## Protein content of wild-type Drosophila melanogaster wing imaginal discs from third-instar larvae (rows 1–390 of 5460)

Wing imaginal discs were dissected from wandering third-instar larvae of wild-type fruit flies and analysed by label-free data-independent mass spectrometry. The wing disc is a folded sheet of proliferating epithelial cells that later forms the adult wing. These discs served as the wild-type reference in a study of ribosomal protein mutants and cell competition.

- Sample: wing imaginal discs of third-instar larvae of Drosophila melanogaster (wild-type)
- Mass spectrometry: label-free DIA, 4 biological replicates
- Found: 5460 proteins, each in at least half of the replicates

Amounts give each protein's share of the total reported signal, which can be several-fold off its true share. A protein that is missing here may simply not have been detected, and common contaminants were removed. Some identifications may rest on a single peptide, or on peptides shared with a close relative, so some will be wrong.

His2B (Histone H2B): 3.9%; eEF1alpha2/eEF1alpha1 (Elongation factor 1-alpha 2): 2.8%; His4 (Histone H4): 1.4%; eEF2 (Eukaryotic translation elongation factor 2): 1.1%; RpL39 (Large ribosomal subunit protein eL39): 1%; awd (Nucleoside diphosphate kinase): 0.94%; Hsp70Bb/Hsc70-1/Hsp70Bc/… (Major heat shock 70 kDa protein Bb): 0.87%; RpS18 (Small ribosomal subunit protein uS13): 0.84%; Gapdh2/Gapdh1 (Glyceraldehyde-3-phosphate dehydrogenase 2): 0.84%; RpS3 (Small ribosomal subunit protein uS3): 0.82%; RpL14 (Large ribosomal subunit protein eL14): 0.81%; RpS7 (Small ribosomal subunit protein eS7): 0.81%; RpL35A (60S ribosomal protein L35a): 0.79%; RpL10 (Large ribosomal subunit protein uL16): 0.78%; RpL9 (Large ribosomal subunit protein uL6): 0.78%; RpS2 (Small ribosomal subunit protein uS5): 0.77%; RpS23 (Small ribosomal subunit protein uS12): 0.77%; RpS6 (Small ribosomal subunit protein eS6): 0.74%; RpL23 (Large ribosomal subunit protein uL14): 0.71%.
RpL4 (Large ribosomal subunit protein uL4): 0.7%; eEF1gamma (Elongation factor 1-gamma): 0.69%; RpL13A (Large ribosomal subunit protein uL13): 0.68%; RpS4 (Small ribosomal subunit protein eS4): 0.63%; RpS17 (Small ribosomal subunit protein eS17): 0.61%; Hsp83 (Heat shock protein 83): 0.59%; RpL18A (Large ribosomal subunit protein eL20): 0.58%; RpS3A (Small ribosomal subunit protein eS1): 0.58%; sesB (ADP,ATP carrier protein): 0.57%; RpS13 (Small ribosomal subunit protein uS15): 0.55%; RpL7A (Large ribosomal subunit protein eL8): 0.54%; RpL21 (60S ribosomal protein L21): 0.53%; RpS11 (Small ribosomal subunit protein uS17): 0.53%; RpL7 (Large ribosomal subunit protein uL30): 0.52%; RpS19a/RpS19b (Small ribosomal subunit protein eS19A): 0.52%; eIF4A/CG7483 (Eukaryotic initiation factor 4A): 0.52%; RpL30 (60S ribosomal protein L30): 0.49%; RpL6 (60S ribosomal protein L6): 0.49%; RpL13 (Large ribosomal subunit protein eL13): 0.48%.
RpL22/CG1785 (Large ribosomal subunit protein eL22): 0.46%; RpS9 (Small ribosomal subunit protein uS4): 0.45%; RpL18 (Large ribosomal subunit protein eL18): 0.45%; RpL35 (60S ribosomal protein L35): 0.44%; RpS26 (Small ribosomal subunit protein eS26): 0.44%; RpL31 (Large ribosomal subunit protein eL31): 0.42%; RpS8 (Small ribosomal subunit protein eS8): 0.41%; RpL32 (Large ribosomal subunit protein eL32): 0.41%; Rack1 (Small ribosomal subunit protein RACK1): 0.4%; Cyp1 (Peptidyl-prolyl cis-trans isomerase): 0.39%; betaTub56D/betaTub60D/betaTub85D (Tubulin beta-1 chain): 0.38%; RpL15 (Large ribosomal subunit protein eL15): 0.37%; RpS25 (Small ribosomal subunit protein eS25): 0.37%; RpL23A (FI01658p): 0.36%; His3/His3.3B/His3.3A (Histone H3): 0.35%; RpL5 (Large ribosomal subunit protein uL18): 0.35%; Lsp1alpha/Lsp1beta/Lsp1gamma (Larval serum protein 1 alpha chain): 0.34%; RpL10Ab (Large ribosomal subunit protein uL1): 0.33%; Hsp27 (Heat shock protein 27): 0.33%.
RpL27A (Large ribosomal subunit protein uL15): 0.32%; RpS28b (Small ribosomal subunit protein eS28): 0.3%; RpL3 (Large ribosomal subunit protein uL3): 0.3%; RpL28 (Large ribosomal subunit protein eL28): 0.3%; RpS15Aa/RpS15Ab (Small ribosomal subunit protein uS8A): 0.3%; RpL12 (60S ribosomal protein L12): 0.29%; blw (ATP synthase subunit alpha, mitochondrial): 0.29%; RpS20 (Small ribosomal subunit protein uS10): 0.29%; RpL37A/RpL37-1 (Large ribosomal subunit protein eL43): 0.29%; B52 (Serine-arginine protein 55): 0.28%; RpS5a/RpS5b (Small ribosomal subunit protein uS7A): 0.28%; Idh (Isocitrate dehydrogenase): 0.28%; RpL27 (60S ribosomal protein L27): 0.27%; Gapdh1/Gapdh2 (Glyceraldehyde-3-phosphate dehydrogenase 1): 0.26%; RpS27 (40S ribosomal protein S27): 0.25%; mod (DNA-binding protein modulo): 0.24%; RpL8 (Large ribosomal subunit protein uL2): 0.24%; ATPsynbeta (ATP synthase subunit beta, mitochondrial): 0.24%; Mpcp2 (Phosphate carrier protein, mitochondrial): 0.24%.
Tmem214 (AT01533p): 0.24%; RpS16 (Small ribosomal subunit protein uS9): 0.23%; RpS10b (Small ribosomal subunit protein eS10B): 0.23%; Nlp (Nucleoplasmin-like protein): 0.22%; RpL36 (Large ribosomal subunit protein eL36): 0.22%; RpL11 (Large ribosomal subunit protein uL5): 0.22%; RpS15 (40S ribosomal protein S15): 0.21%; BEST:CK00496 (Uncharacterized protein, isoform A): 0.21%; RpS24 (40S ribosomal protein S24): 0.21%; Lsp2 (Larval serum protein 2): 0.21%; ERp60 (Protein disulfide-isomerase): 0.2%; CCT5 (T-complex protein 1 subunit epsilon): 0.2%; porin (Voltage-dependent anion-selective channel): 0.2%; CCT4 (T-complex protein 1 subunit delta): 0.2%; Fkbp39 (39 kDa FK506-binding nuclear protein): 0.2%; MFS3 (Major facilitator superfamily transporter 3): 0.19%; Ran (GTP-binding nuclear protein Ran): 0.19%; vap (GH13542p): 0.19%; RpLP0 (Large ribosomal subunit protein uL10): 0.19%.
Tkt (transketolase): 0.19%; CCT3 (T-complex protein 1 subunit gamma): 0.19%; chic (Profilin): 0.18%; Nap1 (LD21576p): 0.17%; lost (LD30155p): 0.16%; CCT8 (T-complex protein 1 subunit theta): 0.16%; RpL38 (Large ribosomal subunit protein eL38): 0.16%; TER94 (Transitional endoplasmic reticulum ATPase TER94): 0.16%; Tudor-SN (Staphylococcal nuclease domain-containing protein 1): 0.16%; yps (LD37574p): 0.16%; RpS30 (Ribosomal protein S30, isoform A): 0.16%; tsr (Cofilin/actin-depolymerizing factor homolog): 0.16%; Pep (Zinc finger protein on ecdysone puffs): 0.16%; RpL24 (Large ribosomal subunit protein eL24): 0.16%; fabp (Fatty acid binding protein, isoform C): 0.15%; Karybeta3 (FI07923p): 0.15%; RpL19 (Large ribosomal subunit protein eL19): 0.15%; pAbp (Polyadenylate-binding protein): 0.14%; Rpt6/Rpt2 (26S proteasome regulatory subunit 8): 0.14%.
Hrb27C (Heterogeneous nuclear ribonucleoprotein 27C): 0.14%; RpL26 (GEO07453p1): 0.14%; CCT7 (T-complex protein 1 subunit eta): 0.14%; Prosalpha1 (Proteasome subunit alpha type-6): 0.13%; Sumo (Small ubiquitin-related modifier): 0.13%; CCT2 (T-complex protein 1 subunit beta): 0.13%; Prosbeta7 (Proteasome subunit beta type-4): 0.13%; CNBP (CCHC-type zinc finger nucleic acid binding protein): 0.13%; Pyk (Pyruvate kinase): 0.13%; Lam/LamC (Lamin Dm0): 0.13%; Moe (Moesin/ezrin/radixin homolog 1): 0.13%; scu (3-hydroxyacyl-CoA dehydrogenase type-2): 0.13%; Non2 (LD45195p): 0.13%; Prosalpha7 (Proteasome subunit alpha type-3): 0.12%; RpL29 (Large ribosomal subunit protein eL29): 0.12%; Prosalpha2 (Proteasome subunit alpha type-2): 0.12%; Hsp60A/Hsp60C (Heat shock protein 60A): 0.12%; RpL17 (Large ribosomal subunit protein uL22): 0.12%; eEF5 (Eukaryotic translation initiation factor 5A): 0.12%.
Gp93 (Heat shock protein 83): 0.12%; Trxr1/Trxr2 (Thioredoxin reductase 1, mitochondrial): 0.12%; ck/Myo31DF/Myo61F/… (Myosin-VIIa): 0.12%; eEF1beta (Probable elongation factor 1-beta): 0.11%; Hsc70-1/Hsc70-4/Hsc70-5 (Heat shock 70 kDa protein cognate 1): 0.11%; 14-3-3epsilon/14-3-3zeta (14-3-3 protein epsilon): 0.11%; Phb2 (Prohibitin): 0.11%; ATPsynF (Putative ATP synthase subunit f, mitochondrial): 0.11%; rump (FI21236p1): 0.11%; Uba1 (E1 ubiquitin-activating enzyme): 0.11%; Rm62/bel (ATP-dependent RNA helicase p62): 0.11%; eIF3a (Eukaryotic translation initiation factor 3 subunit A): 0.11%; D1 (Chromosomal protein D1): 0.11%; Map205 (205 kDa microtubule-associated protein): 0.11%; Usp5 (Ubiquitin carboxyl-terminal hydrolase): 0.1%; eIF4H1 (Eukaryotic translation initiation factor 4H): 0.1%; fax (Failed axon connections): 0.1%; Arpc2 (Actin-related protein 2/3 complex subunit 2): 0.098%; Fas3 (Fasciclin-3): 0.098%.
Prx2 (Peroxiredoxin 2): 0.097%; Fib (rRNA 2'-O-methyltransferase fibrillarin): 0.097%; mt:CoII (Cytochrome c oxidase subunit 2): 0.097%; Hsp110 (Hsc70Cb, isoform G): 0.096%; Argk1 (Arginine kinase 1): 0.096%; CCT1 (T-complex protein 1 subunit alpha): 0.096%; Gdh (Glutamate dehydrogenase, mitochondrial): 0.095%; Eno (Enolase): 0.095%; Fdh (Alcohol dehydrogenase class-3): 0.095%; Vha68-2/Vha68-1 (V-type proton ATPase catalytic subunit A isoform 2): 0.094%; Ar1 (Aldo-keto reductase 1B): 0.094%; Dmel\CG2852 (Peptidyl-prolyl cis-trans isomerase): 0.094%; Prps (ribose-phosphate diphosphokinase): 0.094%; Pdi (Protein disulfide-isomerase): 0.093%; Dmel\CG6891 (Coactosin-like protein): 0.092%; Trx2 (Thioredoxin-2): 0.092%; sqd (RNA-binding protein squid): 0.092%; AsnRS (asparagine--tRNA ligase): 0.09%; capt (Adenylyl cyclase-associated protein): 0.088%.
RpS21 (Small ribosomal subunit protein eS21): 0.088%; eIF2alpha (Eukaryotic translation initiation factor 2 subunit 1): 0.088%; RpS27A/RpL40/Ubi-p63E (Ubiquitin-ribosomal protein eS31 fusion protein): 0.087%; mEFTu2 (Elongation factor Tu, mitochondrial): 0.086%; Ref1 (LD24793p): 0.086%; beta-Spec (Spectrin beta chain): 0.086%; Txl (AT08565p): 0.085%; His2Av/His2A (Histone H2A.v): 0.084%; Calr (Calreticulin): 0.083%; SF2 (LD40489p): 0.083%; Ald1 (Fructose-bisphosphate aldolase): 0.082%; Atpalpha (Sodium/potassium-transporting ATPase subunit alpha): 0.081%; CCT6 (Chaperonin containing TCP1 subunit 6): 0.081%; Mdh2 (Malate dehydrogenase, mitochondrial): 0.08%; Top2 (DNA topoisomerase 2): 0.08%; Shmt (Serine hydroxymethyltransferase): 0.08%; La (La protein homolog): 0.08%; Col4a1 (Collagen alpha-1(IV) chain): 0.08%; glo (AT27789p): 0.079%.
trol (Terribly reduced optic lobes, isoform AT): 0.078%; Prosalpha3 (Proteasome subunit alpha type-4): 0.078%; Su(var)205 (Heterochromatin protein 1): 0.078%; Droj2 (DnaJ-like-2, isoform A): 0.077%; Hel25E (ATP-dependent RNA helicase WM6): 0.077%; bel/vas/Rm62 (ATP-dependent RNA helicase bel): 0.077%; Prosbeta2 (Proteasome subunit beta): 0.077%; Ahcy/AhcyL1 (Adenosylhomocysteinase): 0.077%; bic (Transcription factor BTF3): 0.076%; RpL36A (IP17351p): 0.076%; Traf6 (GH01161p): 0.075%; ATPsyngamma (ATP synthase subunit gamma, mitochondrial): 0.075%; Nacalpha (Nascent polypeptide-associated complex subunit alpha): 0.075%; AP-2mu (Adaptor protein complex 2, mu subunit, isoform A): 0.074%; RpS29 (Small ribosomal subunit protein uS14): 0.074%; RhoGDI (Rho GDP-dissociation inhibitor 3): 0.074%; AspRS (Aspartate--tRNA ligase, cytoplasmic): 0.073%; kuk (Kugelkern, isoform A): 0.073%; Hrb87F/Hrb98DE (Heterogeneous nuclear ribonucleoprotein 87F): 0.072%.
betaTub97EF (Tubulin beta chain): 0.071%; 14-3-3zeta/14-3-3epsilon (14-3-3 protein zeta): 0.071%; FASN1 (Fatty acid synthase 1, isoform C): 0.071%; eIF2gamma/Su(var)3-9 (Eukaryotic translation initiation factor 2 subunit 3): 0.071%; apolpp (Apolipophorins): 0.071%; CG5364 (Dolichyl-diphosphooligosaccharide--protein glycosyltransferase subunit 1): 0.071%; hts (Protein hu-li tai shao): 0.07%; eIF3d1 (Eukaryotic translation initiation factor 3 subunit D-1): 0.069%; SsRbeta (Translocon-associated protein subunit beta): 0.069%; flr (Actin-interacting protein 1): 0.068%; Nop60B (H/ACA ribonucleoprotein complex subunit 4): 0.068%; Dmel\CG5913 (Protein FAM98B): 0.068%; Mtpalpha (enoyl-CoA hydratase): 0.067%; Rpn3 (Probable 26S proteasome non-ATPase regulatory subunit 3): 0.067%; Rpn1 (26S proteasome non-ATPase regulatory subunit 2): 0.067%; cora (Protein 4.1 homolog): 0.067%; eIF4G1 (Eukaryotic translation initiation factor 4G1, isoform B): 0.067%; CK01296 (Translocon-associated protein subunit gamma): 0.067%; Slik (Sterile20-like kinase, isoform B): 0.066%.
Pdcd4 (Programmed cell death protein 4): 0.066%; Spt5 (Transcription elongation factor SPT5): 0.066%; Gdi (Rab GDP dissociation inhibitor): 0.066%; Mtpbeta (acetyl-CoA C-acyltransferase): 0.065%; SmD1 (Probable small nuclear ribonucleoprotein Sm D1): 0.065%; SerRS (serine--tRNA ligase): 0.065%; Inx2 (Innexin inx2): 0.065%; eIF3h (Eukaryotic translation initiation factor 3 subunit H): 0.065%; CaBP1 (Protein disulfide-isomerase A6 homolog): 0.064%; Dp1 (Dodeca-satellite-binding protein 1, isoform A): 0.064%; Mdh1 (Malate dehydrogenase): 0.063%; Prosalpha4 (Proteasome subunit alpha type-7-1): 0.063%; bsf (Bicoid stability factor): 0.062%; eIF3c (Eukaryotic translation initiation factor 3 subunit C): 0.062%; Fas1 (Fasciclin-1): 0.061%; HnRNP-K (Heterogeneous nuclear ribonucleoprotein K, isoform C): 0.061%; Ote (Otefin): 0.061%; eEF1delta (Probable elongation factor 1-delta): 0.06%; Prosbeta5 (Proteasome subunit beta): 0.06%.
Rab26 (Ras-related protein Rab-26): 0.06%; Aos1 (Activator of SUMO 1): 0.06%; Cont (Contactin): 0.059%; Rpn8 (26S proteasome non-ATPase regulatory subunit 7): 0.059%; cPges (Cytosolic Prostaglandin E synthase): 0.058%; sgg (Protein kinase shaggy): 0.058%; Prosalpha6 (Proteasome subunit alpha type-1): 0.058%; alpha-KGDHC (Dihydrolipoyllysine-residue succinyltransferase component of 2-oxoglutarate dehydrogenase complex, mitochondrial): 0.057%; Mhc/ck/Myo31DF/… (Myosin heavy chain, muscle): 0.057%; rin (AT27578p): 0.057%; CG1218 (Histone PARylation factor 1-like): 0.057%; nw (MIP03875p): 0.057%; Dmel\CG9135 (CG9135 protein): 0.056%; AnxB9 (Annexin B9): 0.056%; Arf4/Arf1 (ADP ribosylation factor 4): 0.056%; Syp (Syncrip, isoform Q): 0.056%; Scsalpha1 (Succinate--CoA ligase [ADP/GDP-forming] subunit alpha, mitochondrial): 0.055%; Nph (GEO09167p1): 0.055%; eIF2beta (Eukaryotic translation initiation factor 2 subunit 2): 0.055%.
SmB (Small nuclear ribonucleoprotein-associated protein B): 0.054%; pepCG10602 (Leukotriene A(4) hydrolase): 0.054%; NHP2 (H/ACA ribonucleoprotein complex subunit 2): 0.054%; Echs1 (Enoyl-CoA hydratase, short chain 1, isoform A): 0.054%; Stip1 (Stress-induced-phosphoprotein 1): 0.054%; kra (Protein krasavietz): 0.054%; Chc (Clathrin heavy chain): 0.054%; Inx3 (Innexin inx3): 0.054%; eIF3b (Eukaryotic translation initiation factor 3 subunit B): 0.054%; mub (Mushroom-body expressed, isoform K): 0.053%; GluProRS (Bifunctional glutamate/proline--tRNA ligase): 0.053%; Fundc1 (RE45833p): 0.052%; Nop56 (Nucleolar protein 56): 0.052%; TFAM (Mitochondrial transcription factor A, isoform B): 0.052%; GlyRS (Glycine--tRNA ligase): 0.052%; cher (Filamin-A): 0.052%; Anp32a (Acidic leucine-rich nuclear phosphoprotein 32 family member A): 0.052%; Trap1 (Heat shock protein 75 kDa, mitochondrial): 0.052%; lark (RNA-binding protein lark): 0.051%.
pzg (LD15904p): 0.051%; Dmel\CG5554 (Thioredoxin-related transmembrane protein 1): 0.051%; Dmel\CG5355 (Prolyl endopeptidase): 0.051%; Dmel\CG30122 (Uncharacterized protein, isoform C): 0.051%; AlaRS (Alanine--tRNA ligase, cytoplasmic): 0.05%; eIF3g1 (Eukaryotic translation initiation factor 3 subunit G-1): 0.05%; LanB1 (Laminin subunit beta-1): 0.05%; tral (Trailer hitch, isoform H): 0.05%; mbt (Serine/threonine-protein kinase PAK mbt): 0.05%; LysRS (Lysine--tRNA ligase): 0.049%; SmD2 (Probable small nuclear ribonucleoprotein Sm D2): 0.049%; msps (Protein mini spindles): 0.048%; Rpn2 (26S proteasome non-ATPase regulatory subunit 1): 0.048%; Ech1: 0.048%; Imp (IGF-II mRNA-binding protein, isoform L): 0.048%; me31B (ATP-dependent RNA helicase me31b): 0.048%; sta (Small ribosomal subunit protein uS2): 0.048%; Capr (Caprin homolog): 0.048%; Rho1 (Ras-like GTP-binding protein Rho1): 0.048%.
Rpn7 (26S proteasome non-ATPase regulatory subunit 6): 0.048%; Dmel\CG5787 (LD23647p): 0.048%; Rtnl1 (Reticulon-like protein): 0.047%; Rab11 (Rab11): 0.047%; Wdfy2 (LD41958p): 0.047%; twr (Signal peptidase complex catalytic subunit SEC11): 0.047%; Nrg (Neuroglian): 0.047%; Fkbp12 (Peptidyl-prolyl cis-trans isomerase Fkbp12): 0.047%; und (Methionine aminopeptidase 2): 0.047%; htk (Hat-trick, isoform D): 0.047%; Cdk1 (Cyclin-dependent kinase 1): 0.047%; dlp (Dally-like, isoform A): 0.047%; SERCA (Calcium-transporting ATPase sarcoplasmic/endoplasmic reticulum type): 0.046%; Dmel\CG12241 (RUN and TBC1 domain-containing protein 3): 0.046%; Sec61alpha (DSec61alpha): 0.046%; Pfk (ATP-dependent 6-phosphofructokinase): 0.046%; Glyp (Glycogen phosphorylase): 0.046%; Uba2 (SUMO-activating enzyme subunit): 0.046%; Act57B/Act5C/Act88F/… (Actin-57B): 0.046%.
Rap1 (Ras-related protein Rap1): 0.046%; Gtpx (Glutathione peroxidase): 0.045%; SmD3 (Small nuclear ribonucleoprotein Sm D3): 0.045%; Dsp1 (High mobility group protein DSP1): 0.045%; TppII (Tripeptidyl-peptidase 2): 0.045%; RnrL (Ribonucleoside-diphosphate reductase large subunit): 0.045%; Prosbeta6 (Proteasome subunit beta type-1): 0.045%; Adh (Alcohol dehydrogenase): 0.045%; sfl (Bifunctional heparan sulfate N-deacetylase/N-sulfotransferase): 0.045%; vari (FI17352p1): 0.044%; vig2 (Flagrante delicto Y, isoform D): 0.044%; vkg (Viking, isoform A): 0.044%; Gart (Trifunctional purine biosynthetic protein adenosine-3): 0.044%; CtBP (C-terminal-binding protein): 0.044%; Prosbeta1 (Proteasome subunit beta): 0.044%; CG17896 (Probable methylmalonate-semialdehyde/malonate-semialdehyde dehydrogenase [acylating], mitochondrial): 0.044%; Ndf (Cytokine-like nuclear factor N-PAC): 0.043%; heph (Hephaestus, isoform Y): 0.043%; eIF4B (Eukaryotic initiation factor 4B): 0.043%.
Acaa (HL08109p): 0.043%; CG7483/eIF4A (Eukaryotic initiation factor 4A-III): 0.042%; Ldh (L-lactate dehydrogenase): 0.042%; GCS2alpha (Glucosidase II subunit alpha): 0.042%; CG2691 (RRP12-like protein): 0.042%; Ar5 (LD24679p): 0.042%; Eb1 (Eb1, isoform F): 0.042%; eRF3 (Eukaryotic translation release factor 3, isoform A): 0.042%; U2af50 (Splicing factor U2AF 50 kDa subunit): 0.042%; Mfe2 (Peroxisomal multifunctional enzyme type 2): 0.042%; Mcm3 (DNA replication licensing factor Mcm3): 0.041%; eIF1A (Eukaryotic translation initiation factor 4C): 0.041%; Art1 (Arginine methyltransferase 1): 0.041%; OstDelta (Dolichyl-diphosphooligosaccharide--protein glycosyltransferase subunit 2): 0.041%; Hrb98DE/Hrb87F (Heterogeneous nuclear ribonucleoprotein A1): 0.041%; regucalcin (Regucalcin, isoform D): 0.041%; polo (Serine/threonine-protein kinase polo): 0.041%; Phb1 (Prohibitin 1): 0.041%; mbf1 (Multiprotein bridging factor 1, isoform E): 0.041%.
rept (RuvB-like helicase 2): 0.041%; Cse1 (Exportin-2): 0.04%; UQCR-C2 (AT02348p): 0.04%; PPO2 (Phenoloxidase 2): 0.04%; pnut (Protein peanut): 0.04%; PCNA (Proliferating cell nuclear antigen): 0.04%; Vha55 (V-type proton ATPase subunit B): 0.04%; ATPCL (ATP-citrate synthase): 0.04%; Dmel\CG7675 (Uncharacterized protein, isoform B): 0.04%; Arpc4 (Actin-related protein 2/3 complex subunit 4): 0.039%; dre4 (FACT complex subunit spt16): 0.039%; Rpt1 (26S proteasome regulatory complex subunit p48B): 0.039%; Mcr (LD23292p): 0.039%; Lac (Lachesin): 0.039%; anon-WO0153538.36 (Acetyl-CoA hydrolase): 0.039%; mEFTu1 (Elongation factor Tu): 0.039%; RPA1 (Replication protein A 70 kDa DNA-binding subunit): 0.039%; CG1354 (Obg-like ATPase 1): 0.039%; ND-B22 (NADH dehydrogenase [ubiquinone] 1 beta subcomplex subunit 9): 0.039%.
EG:22E5.5 (SD06560p): 0.039%; ThrRS (threonine--tRNA ligase): 0.038%; Mcm5 (DNA replication licensing factor Mcm5): 0.038%; Sams (S-adenosylmethionine synthase): 0.038%; CG13096 (Ribosomal L1 domain-containing protein CG13096): 0.038%; Pen (Importin subunit alpha): 0.038%; Idh3a (Probable isocitrate dehydrogenase [NAD] subunit alpha, mitochondrial): 0.038%; BcDNA:RH27395 (Uncharacterized protein, isoform O): 0.038%; Gar1 (H/ACA ribonucleoprotein complex subunit 1): 0.038%; eRF1 (Eukaryotic peptide chain release factor subunit 1): 0.038%.

Ribosomal proteins, translation elongation factors (eEF1alpha, eEF2, eEF1gamma) and histones dominate the most abundant proteins, as expected for a rapidly growing tissue. Chaperones such as Hsp83 and Hsc70 family members and the glycolytic enzyme Gapdh are also among the most abundant.